== Phosphoribosylformylglycinamidine synthase subunit PurL (purL) in Mycolicibacterium smegmatis ==

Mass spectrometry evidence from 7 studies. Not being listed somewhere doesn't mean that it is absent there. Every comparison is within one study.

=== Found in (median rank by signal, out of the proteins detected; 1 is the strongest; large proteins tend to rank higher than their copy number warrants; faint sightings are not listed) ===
  cultured cells; no. 250 of 3200 (6 studies, 130 to 390)

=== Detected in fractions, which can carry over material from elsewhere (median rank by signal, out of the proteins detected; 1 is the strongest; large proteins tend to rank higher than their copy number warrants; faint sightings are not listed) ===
  cultured cells, soluble fraction; no. 110 of 1600 (1 study)
  cultured cells, ribosomes; no. 370 of 3100 (1 study)